Title: Sus scrofa G protein subunit beta 1 (GNB1)

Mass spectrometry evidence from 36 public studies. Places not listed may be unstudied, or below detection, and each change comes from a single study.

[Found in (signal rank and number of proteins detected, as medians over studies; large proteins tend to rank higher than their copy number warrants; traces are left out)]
* caudate nucleus [#45 of 5100 (1 study)]
* cerebral cortex [#58 of 4600 (1 study)]
* glomerulus [#50 of 1400 (1 study)]
* pancreatic ductal organoids [#170 of 8300 (1 study)]
* lung [#170 of 4600 (1 study)]
* jejunum [#240 of 3500 (1 study)]
* pituitary gland [#330 of 6400 (1 study)]
* breast [#210 of 2200 (1 study)]
* cerebral cortex [#31 of 44 (1 study)]
* longissimus dorsi muscle [#340 of 5100 (1 study)]
* jejunum [#180 of 1300 (1 study)]
* lung [#340 of 4200 (2 studies, 320 to 370)]
* anterior pituitary cells [#440 of 6400 (1 study)]
* left atrium [#400 of 5200 (1 study)]
* artery [#270 of 2100 (1 study)]
* jejunum (Sus scrofa domesticus with Porcine epidemic diarrhea virus) [#210 of 1300 (1 study)]
* distal colon [#340 of 3200 (1 study)]
* right atrium [#460 of 5200 (1 study)]
* proximal colon [#400 of 3500 (1 study)]
* right ventricle [#490 of 5000 (1 study)]
* airway leukocytes [#340 of 2400 (1 study)]
* lung lower lobe [#400 of 3200 (1 study)]
* lung upper lobe [#400 of 2900 (1 study)]
* pancreas [#660 of 6500 (2 studies, 650 to 660)]
* duodenum [#500 of 3500 (1 study)]
* ileum [#480 of 3300 (1 study)]
* left ventricle [#620 of 5000 (1 study)]
* heart [#510 of 2400 (1 study)]
* kidney [#620 of 3300 (1 study)]
* skeletal muscle [#610 of 3000 (1 study)]
* liver [#770 of 3700 (2 studies)]
* stomach fundus [#640 of 2400 (1 study)]
* IPEC-J2 cells [#660 of 2000 (1 study)]
* IPEC-J2 cells (Sus scrofa with Salmonella enterica) [#740 of 2100 (1 study)]
* heart left ventricle [#800 of 2400 (2 studies, 490 to 1100)]
* cecum [#1000 of 3500 (1 study)]
* heart [#720 of 1400 (1 study)]
* vocal fold [#910 of 1600 (1 study)]
* fermented sausage (Sus scrofa with Lactococcus lactis) [#1200 of 1900 (1 study)]
* endometrium [#2000 of 5100 (1 study)]
* oocytes [#1200 of 1700 (1 study)]

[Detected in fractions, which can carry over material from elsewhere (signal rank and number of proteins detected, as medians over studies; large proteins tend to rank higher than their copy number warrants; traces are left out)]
* gastric parietal cells, tubulovesicles [#31 of 2400 (1 study)]
* gastric parietal cells, stimulation-associated vesicles [#33 of 2400 (1 study)]
* seminal plasma, extracellular vesicles [#50 of 1500 (4 studies, 27 to 92)]
* artery, decellularized extracellular matrix [#190 of 2400 (1 study)]
* breast, decellularized extracellular matrix [#250 of 1300 (1 study)]

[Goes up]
* 240 days vs 60 days of age [backfat of Ningxiang barrow pigs]: 1.5x (n=3)
* 360 days vs 60 days of age [backfat of Ningxiang barrow pigs]: 1.5x (n=3)

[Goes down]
* 6 months vs 0 months old, large-body Lijiang pigs [longissimus dorsi muscle of large-body Lijiang pigs]: 2x (n=3)